**Protein disulfide-isomerase (A0A8D0U721) in Sus scrofa**

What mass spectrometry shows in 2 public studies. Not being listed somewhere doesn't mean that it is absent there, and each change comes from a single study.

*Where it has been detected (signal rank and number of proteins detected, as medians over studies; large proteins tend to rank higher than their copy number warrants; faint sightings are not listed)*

small intestine submucosa — #110 of 1300 (1 study)
vocal fold — #140 of 1600 (1 study)

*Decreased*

240 days vs 60 days of age — backfat of Ningxiang barrow pigs — 1.3x (n=3)
360 days vs 60 days of age — backfat of Ningxiang barrow pigs — 1.3x (n=3)